## TpnC41C (Troponin C, isoform 1), Drosophila melanogaster [P47947]

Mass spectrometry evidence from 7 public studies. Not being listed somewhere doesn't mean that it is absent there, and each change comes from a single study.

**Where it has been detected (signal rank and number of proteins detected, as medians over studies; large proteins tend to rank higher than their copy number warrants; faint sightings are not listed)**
• whole body — rank 260 of 3100 (3 studies, 180 to 490)
• flight muscle — rank 720 of 2200 (1 study)
• head — rank 2600 of 5300 (3 studies, 1700 to 3000)

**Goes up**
• indirect flight muscles of adult Drosophila melanogaster; salm knockdown vs wild type: 10x (n=2)

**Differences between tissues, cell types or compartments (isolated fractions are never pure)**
• Drosophila melanogaster; jump muscle vs flight muscle: 31x higher (n=2)